Zea mays LOC100284805 10-deacetylbaccatin III 10-O-acetyltransferase [B6TXM6]

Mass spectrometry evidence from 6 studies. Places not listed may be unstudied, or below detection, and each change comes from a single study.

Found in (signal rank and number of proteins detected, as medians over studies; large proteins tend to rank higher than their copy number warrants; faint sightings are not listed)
• root (Zea mays with Herbaspirillum seropedicae) [rank 410 of 1000 (1 study)]
• root [rank 410 of 1000 (4 studies, 240 to 530)]
• leaf [rank 950 of 1600 (2 studies, 890 to 1000)]